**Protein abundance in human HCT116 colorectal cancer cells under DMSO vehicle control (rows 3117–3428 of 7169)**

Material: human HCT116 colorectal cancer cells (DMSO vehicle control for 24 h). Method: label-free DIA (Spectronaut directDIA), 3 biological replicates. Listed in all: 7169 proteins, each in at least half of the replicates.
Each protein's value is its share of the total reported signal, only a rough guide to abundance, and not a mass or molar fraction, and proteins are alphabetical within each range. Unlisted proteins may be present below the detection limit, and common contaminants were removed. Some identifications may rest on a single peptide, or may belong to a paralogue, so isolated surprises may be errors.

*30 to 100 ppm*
gene	description
AAGAB	Alpha- and gamma-adaptin-binding protein p34
ABAT	4-aminobutyrate aminotransferase, mitochondrial
ABCC4	ATP-binding cassette sub-family C member 4
AGPAT2	1-acyl-sn-glycerol-3-phosphate acyltransferase beta
AGPAT5	1-acyl-sn-glycerol-3-phosphate acyltransferase epsilon
AGTRAP	Type-1 angiotensin II receptor-associated protein
AHCYL2	Adenosylhomocysteinase 3
AKAP8L	A-kinase anchor protein 8-like
AKT1	RAC-alpha serine/threonine-protein kinase
ALDH6A1	Methylmalonate-semialdehyde/malonate-semialdehyde dehydrogenase [acylating], mitochondrial
AMDHD2	N-acetylglucosamine-6-phosphate deacetylase
ANAPC4	Anaphase-promoting complex subunit 4
ANKIB1	Ankyrin repeat and IBR domain-containing protein 1
ANTXR1	Anthrax toxin receptor 1
APIP	Methylthioribulose-1-phosphate dehydratase
APOBEC3B	DNA dC->dU-editing enzyme APOBEC-3B
APPL1	DCC-interacting protein 13-alpha
ARL6IP4	ADP-ribosylation factor-like protein 6-interacting protein 4
ARMT1	Damage-control phosphatase ARMT1
ASCC2	Activating signal cointegrator 1 complex subunit 2
ATAD2	ATPase family AAA domain-containing protein 2
ATG5	Autophagy protein 5
ATG9A	Autophagy-related protein 9A
ATP13A1	Endoplasmic reticulum transmembrane helix translocase
ATP2B4	Plasma membrane calcium-transporting ATPase 4
ATP6AP2	Renin receptor
ATP6V1G1	V-type proton ATPase subunit G 1
ATP6V1H	V-type proton ATPase subunit H
BACC1	BPTF-associated chromatin complex component 1
BAG3	BAG family molecular chaperone regulator 3
BAZ1A	Bromodomain adjacent to zinc finger domain protein 1A
BIRC6	Dual E2 ubiquitin-conjugating enzyme/E3 ubiquitin-protein ligase BIRC6
BPNT1	3'(2'),5'-bisphosphate nucleotidase 1
BRD2	Bromodomain-containing protein 2
CARHSP1	Calcium-regulated heat-stable protein 1
CBX5	Chromobox protein homolog 5
CCDC25	Coiled-coil domain-containing protein 25
CCNK	Cyclin-K
CCNL2	Cyclin-L2
CCS	Copper chaperone for superoxide dismutase
CD59	CD59 glycoprotein
CDCA8	Borealin
CDK4	Cyclin-dependent kinase 4
CDK6	Cyclin-dependent kinase 6
CELF1	CUGBP Elav-like family member 1
CEP131	Centrosomal protein of 131 kDa
CHMP6	Charged multivesicular body protein 6
CHPF	Chondroitin sulfate synthase 2
CIAO1	Probable cytosolic iron-sulfur protein assembly protein CIAO1
CIAO2A	Cytosolic iron-sulfur assembly component 2A
CNPY3	Protein canopy homolog 3
COG5	Conserved oligomeric Golgi complex subunit 5
CPNE7	Copine-7
CREBBP	CREB-binding protein
CSNK1E	Casein kinase I isoform epsilon
CSNK1G3	Casein kinase I isoform gamma-3
CYB5R1	NADH-cytochrome b5 reductase 1
DCK	Deoxycytidine kinase
DCUN1D1	DCN1-like protein 1
DDB2	DNA damage-binding protein 2
DDX10	Probable ATP-dependent RNA helicase DDX10
DDX31	ATP-dependent DNA helicase DDX31
DHX8	ATP-dependent RNA helicase DHX8
DNAAF10	Dynein axonemal assembly factor 10
DNAJB6	DnaJ homolog subfamily B member 6
DOCK5	Dedicator of cytokinesis protein 5
DPH2	2-(3-amino-3-carboxypropyl)histidine synthase subunit 2
DST	Dystonin
ECE1	Endothelin-converting enzyme 1
EEPD1	Endonuclease/exonuclease/phosphatase family domain-containing protein 1
EFR3A	Protein EFR3 homolog A
EHBP1L1	EH domain-binding protein 1-like protein 1
EI24	Etoposide-induced protein 2.4 homolog
EIF4EBP1	Eukaryotic translation initiation factor 4E-binding protein 1
ELMOD2	ELMO domain-containing protein 2
ELOA	Elongin-A
EPHB4	Ephrin type-B receptor 4
EPS15	Epidermal growth factor receptor substrate 15
ESF1	ESF1 homolog
EXOC2	Exocyst complex component 2
EXOC8	Exocyst complex component 8
EYA3	Protein phosphatase EYA3
FANCD2	Fanconi anemia group D2 protein
FANCG	Fanconi anemia group G protein
FASTKD3	FAST kinase domain-containing protein 3, mitochondrial
FBXO2	F-box only protein 2
FUNDC2	FUN14 domain-containing protein 2
GADD45GIP1	Large ribosomal subunit protein mL64
GAR1	H/ACA ribonucleoprotein complex subunit 1
GATD1	Glutamine amidotransferase-like class 1 domain-containing protein 1
GBE1	1,4-alpha-glucan-branching enzyme
GMEB1	Glucocorticoid modulatory element-binding protein 1
GNAQ	Guanine nucleotide-binding protein G(q) subunit alpha
GNPNAT1	Glucosamine 6-phosphate N-acetyltransferase
GOLPH3	Golgi phosphoprotein 3
GPAA1	GPI-anchor transamidase component GPAA1
GPHN	Gephyrin
GPN3	GPN-loop GTPase 3
GUF1	Translation factor GUF1, mitochondrial
H2AX	Histone H2AX
HAUS6	HAUS augmin-like complex subunit 6
HDGF	Hepatoma-derived growth factor
HEATR6	HEAT repeat-containing protein 6
HEBP2	Heme-binding protein 2
HEXIM1	Protein HEXIM1
HGH1	Protein HGH1 homolog
HIF1AN	Hypoxia-inducible factor 1-alpha inhibitor
HOOK2	Protein Hook homolog 2
HSPG2	Basement membrane-specific heparan sulfate proteoglycan core protein
INTS4	Integrator complex subunit 4
JADE1	Protein Jade-1
KAT7	Histone acetyltransferase KAT7
KDELR3	ER lumen protein-retaining receptor 3
KDM2A	Lysine-specific demethylase 2A
KDSR	3-ketodihydrosphingosine reductase
KIF11	Kinesin-like protein KIF11
KIF2C	Kinesin-like protein KIF2C
KIN	DNA/RNA-binding protein KIN17
KITLG	Kit ligand
KPNA4	Importin subunit alpha-3
LCLAT1	Lysocardiolipin acyltransferase 1
LIG3	DNA ligase 3
LIG4	DNA ligase 4
LPCAT3	Lysophospholipid acyltransferase 5
LRCH1	Leucine-rich repeat and calponin homology domain-containing protein 1
LSM14B	Protein LSM14 homolog B
LSS	Lanosterol synthase
LZTFL1	Leucine zipper transcription factor-like protein 1
MAD1L1	Mitotic spindle assembly checkpoint protein MAD1
MAD2L2	Mitotic spindle assembly checkpoint protein MAD2B
MALT1	Mucosa-associated lymphoid tissue lymphoma translocation protein 1
MAP1S	Microtubule-associated protein 1S
MARCHF5	E3 ubiquitin-protein ligase MARCHF5
MCAM	Cell surface glycoprotein MUC18
MED16	Mediator of RNA polymerase II transcription subunit 16
MED24	Mediator of RNA polymerase II transcription subunit 24
MED27	Mediator of RNA polymerase II transcription subunit 27
MET	Hepatocyte growth factor receptor
METTL3	N(6)-adenosine-methyltransferase catalytic subunit METTL3
MGA	MAX gene-associated protein
MIEF1	Mitochondrial dynamics protein MIEF1
MISP	Mitotic interactor and substrate of PLK1
MIX23	Protein MIX23
MLXIP	MLX-interacting protein
MOCS2	Molybdopterin synthase sulfur carrier subunit
MON2	Protein MON2 homolog
MORC2	ATPase MORC2
MORF4L2	Mortality factor 4-like protein 2
MPG	DNA-3-methyladenine glycosylase
MPHOSPH6	M-phase phosphoprotein 6
MRFAP1	MORF4 family-associated protein 1
MRM1	rRNA methyltransferase 1, mitochondrial
MRPL23	Large ribosomal subunit protein uL23m
MRPL28	Large ribosomal subunit protein bL28m
MRPL3	Large ribosomal subunit protein uL3m
MRPL34	Large ribosomal subunit protein bL34m
MRPL4	Large ribosomal subunit protein uL4m
MRPL41	Large ribosomal subunit protein mL41
MRPL47	Large ribosomal subunit protein uL29m
MRPL50	Large ribosomal subunit protein mL50
MRPL54	Large ribosomal subunit protein mL54
MRPS25	Small ribosomal subunit protein mS25
MRPS30	Large ribosomal subunit protein mL65
MT-ND6	NADH-ubiquinone oxidoreductase chain 6
MTA3	Metastasis-associated protein MTA3
MTERF3	Transcription termination factor 3, mitochondrial
MTO1	5-taurinomethyluridine-[tRNA] synthase subunit MTO1, mitochondrial
MYADM	Myeloid-associated differentiation marker
NAB2	NGFI-A-binding protein 2
NAPG	Gamma-soluble NSF attachment protein
NCS1	Neuronal calcium sensor 1
NDRG3	Protein NDRG3
NDUFA6	NADH dehydrogenase [ubiquinone] 1 alpha subcomplex subunit 6
NDUFA8	NADH dehydrogenase [ubiquinone] 1 alpha subcomplex subunit 8
NDUFAF2	NADH dehydrogenase [ubiquinone] 1 alpha subcomplex assembly factor 2
NDUFB4	NADH dehydrogenase [ubiquinone] 1 beta subcomplex subunit 4
NFKB1	Nuclear factor NF-kappa-B p105 subunit
NGDN	Neuroguidin
NQO2	Ribosyldihydronicotinamide dehydrogenase [quinone]
NSMCE1	Non-structural maintenance of chromosomes element 1 homolog
NSMCE4A	Non-structural maintenance of chromosomes element 4 homolog A
NUDT19	Acyl-coenzyme A diphosphatase NUDT19
NUP62	Nuclear pore glycoprotein p62
ORMDL3	ORM1-like protein 3
P3H1	Prolyl 3-hydroxylase 1
PAK4	Serine/threonine-protein kinase PAK 4
PANK4	4'-phosphopantetheine phosphatase
PARD6B	Partitioning defective 6 homolog beta
PBRM1	Protein polybromo-1
PC	Pyruvate carboxylase, mitochondrial
PCM1	Pericentriolar material 1 protein
PDCL3	Phosducin-like protein 3
PDF	Peptide deformylase, mitochondrial
PFDN4	Prefoldin subunit 4
PFKFB2	6-phosphofructo-2-kinase/fructose-2,6-bisphosphatase 2
PICK1	PRKCA-binding protein
PIGS	GPI-anchor transamidase component PIGS
PIK3R1	Phosphatidylinositol 3-kinase regulatory subunit alpha
PLCG2	1-phosphatidylinositol 4,5-bisphosphate phosphodiesterase gamma-2
PMVK	Phosphomevalonate kinase
POFUT2	GDP-fucose protein O-fucosyltransferase 2
POLR2D	DNA-directed RNA polymerase II subunit RPB4
POMGNT1	Protein O-linked-mannose beta-1,2-N-acetylglucosaminyltransferase 1
PPIG	Peptidyl-prolyl cis-trans isomerase G
PPL	Periplakin
PPP4R1	Serine/threonine-protein phosphatase 4 regulatory subunit 1
PPP6R1	Serine/threonine-protein phosphatase 6 regulatory subunit 1
PRKAA1	5'-AMP-activated protein kinase catalytic subunit alpha-1
PRKCD	Protein kinase C delta type
PSMG2	Proteasome assembly chaperone 2
PSMG3	Proteasome assembly chaperone 3
PTBP3	Polypyrimidine tract-binding protein 3
PTER	N-acetyltaurine hydrolase
PTGR2	Prostaglandin reductase 2
PTPN6	Tyrosine-protein phosphatase non-receptor type 6
PUDP	Pseudouridine-5'-phosphatase
PWP1	Periodic tryptophan protein 1 homolog
QRICH1	Transcriptional regulator QRICH1
RAB5A	Ras-related protein Rab-5A
RACGAP1	Rac GTPase-activating protein 1
RCC1L	RCC1-like G exchanging factor-like protein
RDH14	Retinol dehydrogenase 14
REPS1	RalBP1-associated Eps domain-containing protein 1
RHOT1	Mitochondrial Rho GTPase 1
RIC8A	Chaperone Ric-8A
RIDA	2-iminobutanoate/2-iminopropanoate deaminase
RIOK1	Serine/threonine-protein kinase RIO1
RNGTT	mRNA-capping enzyme
ROR2	Tyrosine-protein kinase transmembrane receptor ROR2
RPAIN	RPA-interacting protein
RPP38	Ribonuclease P protein subunit p38
RPRD2	Regulation of nuclear pre-mRNA domain-containing protein 2
RPS6KB1	Ribosomal protein S6 kinase beta-1
SCAMP2	Secretory carrier-associated membrane protein 2
SCARB2	Lysosome membrane protein 2
SCFD2	Sec1 family domain-containing protein 2
SCRN2	Secernin-2
SDC4	Syndecan-4
SENP3	Sentrin-specific protease 3
SETDB1	Histone-lysine N-methyltransferase SETDB1
SETMAR	Histone-lysine N-methyltransferase SETMAR
SH3BGRL	Adapter SH3BGRL
SLC30A1	Proton-coupled zinc antiporter SLC30A1
SLC38A2	Sodium-coupled neutral amino acid symporter 2
SLC39A14	Metal cation symporter ZIP14
SLC7A1	High affinity cationic amino acid transporter 1
SLC7A11	Cystine/glutamate transporter
SMARCAD1	SWI/SNF-related matrix-associated actin-dependent regulator of chromatin subfamily A containing DEAD/H box 1
SNAPC1	snRNA-activating protein complex subunit 1
SNRPB2	U2 small nuclear ribonucleoprotein B''
SNX3	Sorting nexin-3
SP100	Nuclear autoantigen Sp-100
SPAG5	Sperm-associated antigen 5
SPATS2	Spermatogenesis-associated serine-rich protein 2
SPG7	Mitochondrial inner membrane m-AAA protease component paraplegin
SPOUT1	28S rRNA (uridine-N(3))-methyltransferase
SPRYD7	SPRY domain-containing protein 7
SQLE	Squalene monooxygenase
SSU72	RNA polymerase II subunit A C-terminal domain phosphatase SSU72
STK11IP	Serine/threonine-protein kinase 11-interacting protein
STK26	Serine/threonine-protein kinase 26
STRIP1	Striatin-interacting protein 1
STX5	Syntaxin-5
SUN2	SUN domain-containing protein 2
TAB1	TGF-beta-activated kinase 1 and MAP3K7-binding protein 1
TACC1	Transforming acidic coiled-coil-containing protein 1
TANC2	Protein TANC2
TENT4B	Terminal nucleotidyltransferase 4B
TERF2IP	Telomeric repeat-binding factor 2-interacting protein 1
TFDP2	Transcription factor Dp-2
THADA	tRNA (32-2'-O)-methyltransferase regulator THADA
TIMM8A	Mitochondrial import inner membrane translocase subunit Tim8 A
TMED1	Transmembrane emp24 domain-containing protein 1
TMED8	Protein TMED8
TMEM11	Transmembrane protein 11, mitochondrial
TMEM126A	Transmembrane protein 126A
TMEM256	Transmembrane protein 256
TMEM263	Transmembrane protein 263
TMEM38B	Trimeric intracellular cation channel type B
TMEM41A	Transmembrane protein 41A
TMOD2	Tropomodulin-2
TMX2	Thioredoxin-related transmembrane protein 2
TPM1	Tropomyosin alpha-1 chain
TRIOBP	TRIO and F-actin-binding protein
TSPAN3	Tetraspanin-3
TSPAN31	Tetraspanin-31
TSTD1	Thiosulfate:glutathione sulfurtransferase
TTI1	TELO2-interacting protein 1 homolog
TUBGCP2	Gamma-tubulin complex component 2
TUBGCP3	Gamma-tubulin complex component 3
TXNDC9	Thioredoxin domain-containing protein 9
UBE2L6	Ubiquitin/ISG15-conjugating enzyme E2 L6
UBR2	E3 ubiquitin-protein ligase UBR2
UBTD1	Ubiquitin domain-containing protein 1
UPF2	Regulator of nonsense transcripts 2
USP3	Ubiquitin carboxyl-terminal hydrolase 3
UXT	Protein UXT
VAMP7	Vesicle-associated membrane protein 7
VASP	Vasodilator-stimulated phosphoprotein
VCPIP1	Deubiquitinating protein VCPIP1
VKORC1	Vitamin K epoxide reductase complex subunit 1
VPS33B	Vacuolar protein sorting-associated protein 33B
VPS36	Vacuolar protein-sorting-associated protein 36
VTI1A	Vesicle transport through interaction with t-SNAREs homolog 1A
WDR55	WD repeat-containing protein 55
WDR6	tRNA (34-2'-O)-methyltransferase regulator WDR6
WWP1	NEDD4-like E3 ubiquitin-protein ligase WWP1
XRN1	5'-3' exoribonuclease 1
ZC3H15	Zinc finger CCCH domain-containing protein 15
ZNF512	Zinc finger protein 512
ZNRD2	Protein ZNRD2
ZZEF1	Zinc finger ZZ-type and EF-hand domain-containing protein 1